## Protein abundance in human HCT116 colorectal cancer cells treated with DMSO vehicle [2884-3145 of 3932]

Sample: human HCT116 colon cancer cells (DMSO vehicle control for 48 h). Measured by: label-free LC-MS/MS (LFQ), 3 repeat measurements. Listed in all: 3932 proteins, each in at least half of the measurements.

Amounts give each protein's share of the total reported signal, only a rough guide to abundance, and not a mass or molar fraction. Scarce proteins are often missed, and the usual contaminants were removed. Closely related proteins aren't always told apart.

- COMMD4 [15 ppm]
- IMP4 [15 ppm]
- P4HA2 [15 ppm]
- RNASET2 [15 ppm]
- THOC6 [15 ppm]
- NOP53 [15 ppm]
- CASP7 [15 ppm]
- UTP25 [15 ppm]
- POLE3 [15 ppm]
- NCBP2 [15 ppm]
- RHOT2 [15 ppm]
- CRELD2 [15 ppm]
- TRNT1 [15 ppm]
- TAF10 [15 ppm]
- GNPNAT1 [15 ppm]
- GHITM [15 ppm]
- STX12 [15 ppm]
- GLRX5 [15 ppm]
- SMPDL3B [15 ppm]
- WDR89 [15 ppm]
- GM2A [15 ppm]
- GAN [15 ppm]
- SP100 [15 ppm]
- CHID1 [15 ppm]
- STK3 [15 ppm]
- MINPP1 [15 ppm]
- PRKD2 [15 ppm]
- SIAE [15 ppm]
- TTC9C [15 ppm]
- CREB1/ATF1 [15 ppm]
- COMMD3 [15 ppm]
- USP8 [15 ppm]
- EREG [15 ppm]
- RRAS [15 ppm]
- SH3PXD2B [15 ppm]
- NFU1 [15 ppm]
- ERRFI1 [15 ppm]
- ADPGK [15 ppm]
- DIDO1 [15 ppm]
- ADA [15 ppm]
- DDX50 [15 ppm]
- CRYZL1 [15 ppm]
- DDX41 [15 ppm]
- NARS2 [15 ppm]
- RBM27 [15 ppm]
- DNAAF10 [15 ppm]
- TOX4 [15 ppm]
- GYG1 [15 ppm]
- XPC [15 ppm]
- ISCU [15 ppm]
- USP19 [15 ppm]
- MRPL2 [15 ppm]
- FAR1 [15 ppm]
- MT-ND4 [15 ppm]
- MAPK13 [15 ppm]
- TXLNG [15 ppm]
- TRMT6 [14 ppm]
- PCCB [14 ppm]
- TMCO1 [14 ppm]
- TOM1 [14 ppm]
- ZNF787 [14 ppm]
- SAAL1 [14 ppm]
- AGPAT5 [14 ppm]
- NUDT15 [14 ppm]
- MRPL48 [14 ppm]
- CCDC25 [14 ppm]
- XPNPEP3 [14 ppm]
- DKK1 [14 ppm]
- MARCHF5 [14 ppm]
- CLPTM1L [14 ppm]
- POLR2I [14 ppm]
- CCNB1 [14 ppm]
- GCLM [14 ppm]
- EVPL [14 ppm]
- FLYWCH2 [14 ppm]
- GUK1 [14 ppm]
- GSK3A [14 ppm]
- DNMBP [14 ppm]
- ERI1 [14 ppm]
- PANK4 [14 ppm]
- CCT6B [14 ppm]
- EIF2D [14 ppm]
- PPFIA1 [14 ppm]
- EPB41L1 [14 ppm]
- FAHD2A/FAHD2B [14 ppm]
- APIP [14 ppm]
- HEATR6 [14 ppm]
- MYO5B [14 ppm]
- MYO18A [14 ppm]
- ZCCHC8 [14 ppm]
- GSK3B [14 ppm]
- VAC14 [14 ppm]
- LARS2 [14 ppm]
- ATXN2 [14 ppm]
- PHLDA2 [14 ppm]
- HID1 [14 ppm]
- MAPK3 [14 ppm]
- NUDT9 [14 ppm]
- CASP3 [14 ppm]
- METTL3 [14 ppm]
- FANCD2 [14 ppm]
- KITLG [14 ppm]
- NR2F2 [14 ppm]
- INTS4 [14 ppm]
- RABL6 [14 ppm]
- ATP6V1D [14 ppm]
- CHTF18 [14 ppm]
- GULP1 [14 ppm]
- BIN1 [14 ppm]
- SETD7 [14 ppm]
- PPP4R1 [14 ppm]
- CNOT3 [14 ppm]
- PRAF2 [14 ppm]
- MAD1L1 [14 ppm]
- ARK2N [14 ppm]
- SZRD1 [13 ppm]
- EHBP1L1 [13 ppm]
- UCK2 [13 ppm]
- RANBP9 [13 ppm]
- TAOK1 [13 ppm]
- ERBIN [13 ppm]
- LANCL2 [13 ppm]
- POLD2 [13 ppm]
- CKS2 [13 ppm]
- TAB1 [13 ppm]
- FIS1 [13 ppm]
- CTSA [13 ppm]
- CHMP7 [13 ppm]
- DBT [13 ppm]
- FAM114A2 [13 ppm]
- TRIM26 [13 ppm]
- CDC123 [13 ppm]
- RPRD2 [13 ppm]
- NUMB [13 ppm]
- CCDC137 [13 ppm]
- GLIPR2 [13 ppm]
- DSCC1 [13 ppm]
- PRKCD [13 ppm]
- PKN1 [13 ppm]
- NDUFB3 [13 ppm]
- FAM83H [13 ppm]
- VAMP8 [13 ppm]
- DPY19L1 [13 ppm]
- DGLUCY [13 ppm]
- KAT7 [13 ppm]
- SMYD5 [13 ppm]
- ERAL1 [13 ppm]
- PAXBP1 [13 ppm]
- FUCA1 [13 ppm]
- ARL8B [13 ppm]
- PRPF38B [13 ppm]
- GNPDA2 [13 ppm]
- DPCD [13 ppm]
- GPX8 [13 ppm]
- DNAJC5 [13 ppm]
- PPHLN1 [13 ppm]
- GTF3C5 [13 ppm]
- SMPD4 [13 ppm]
- RIPK1 [13 ppm]
- WDR11 [13 ppm]
- QSOX2 [13 ppm]
- INTS13 [13 ppm]
- ZNF428 [13 ppm]
- MICOS13 [13 ppm]
- MAP4K4 [13 ppm]
- WASL [13 ppm]
- UBR5 [13 ppm]
- TPD52L1 [13 ppm]
- GABARAPL2 [13 ppm, found in 2 of 3]
- WASHC4 [13 ppm]
- ADD3 [13 ppm]
- PPP2R5E [13 ppm]
- ACY1 [13 ppm]
- NRBP1 [13 ppm]
- HS1BP3 [13 ppm]
- PPM1B [13 ppm]
- RNF214 [13 ppm]
- SEC24D [13 ppm]
- CMSS1 [13 ppm]
- VWA8 [13 ppm]
- SLC25A12 [13 ppm]
- SEL1L [13 ppm]
- OVCA2 [13 ppm]
- C12orf57 [13 ppm]
- POLR2G [13 ppm]
- GTF3C2 [13 ppm]
- SUZ12 [13 ppm]
- NFIC [12 ppm]
- CDYL [12 ppm]
- MRPS11 [12 ppm]
- CHCHD4 [12 ppm]
- SORBS3 [12 ppm]
- TATDN1 [12 ppm]
- PHAX [12 ppm]
- CAMK2G [12 ppm]
- PINX1 [12 ppm]
- MYADM [12 ppm]
- CDA [12 ppm]
- CTDP1 [12 ppm]
- DNASE2 [12 ppm]
- POLR1B [12 ppm]
- ATP6V1F [12 ppm]
- LAMTOR2 [12 ppm]
- ADPRS [12 ppm]
- MARK2 [12 ppm]
- TBC1D9B [12 ppm]
- CKS1B [12 ppm]
- CASP8 [12 ppm]
- GINS4 [12 ppm]
- QTRT1 [12 ppm]
- EIPR1 [12 ppm]
- NEDD1 [12 ppm]
- CDC27 [12 ppm]
- ABRAXAS2 [12 ppm]
- DOHH [12 ppm]
- WDFY1 [12 ppm]
- FAM91A1 [12 ppm]
- NCAPG2 [12 ppm]
- ACOT13 [12 ppm, found in 2 of 3]
- SLC44A1 [12 ppm]
- AGPAT1 [12 ppm]
- NTPCR [12 ppm]
- NAB2 [12 ppm]
- SOX9 [12 ppm]
- CHMP2B [12 ppm]
- DDX55 [12 ppm]
- SPCS1 [12 ppm, found in 2 of 3]
- OARD1 [12 ppm, found in 2 of 3]
- SREK1 [12 ppm]
- FCF1 [12 ppm]
- TMEM165 [12 ppm]
- ABT1 [12 ppm]
- MCU [12 ppm]
- LYN [12 ppm]
- CLDN7 [12 ppm]
- WDR44 [12 ppm]
- DERA [12 ppm]
- CMC2 [12 ppm]
- MRPS24 [12 ppm]
- SPOUT1 [12 ppm]
- PAK1 [12 ppm, found in 2 of 3]
- AMPD2 [12 ppm]
- MRPL23 [12 ppm]
- UBE2G2 [12 ppm]
- MECP2 [12 ppm, found in 2 of 3]
- MXRA7 [12 ppm]
- ZFAND1 [12 ppm]
- WBP2 [12 ppm]
- MTHFS [11 ppm]
- ITCH [11 ppm]
- RPF1 [11 ppm]
- RMDN3 [11 ppm]
- BPHL [11 ppm, found in 2 of 3]
- BCL2L13 [11 ppm]
- SPRY4 [11 ppm]
- KDSR [11 ppm]
- SMARCAD1 [11 ppm]
- PAM16 [11 ppm]
- GDAP1 [11 ppm]
- CRYM [11 ppm]
- NMNAT1 [11 ppm]
- DYNLT1 [11 ppm]